# APZ42_025965, 60S ribosomal protein L11, Daphnia magna

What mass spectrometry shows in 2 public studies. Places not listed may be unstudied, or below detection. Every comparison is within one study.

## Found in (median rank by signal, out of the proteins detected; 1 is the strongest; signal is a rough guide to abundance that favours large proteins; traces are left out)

gut [#97 of 5000 (1 study)]
whole body [#180 of 4400 (1 study)]
whole organism [#170 of 2300 (1 study)]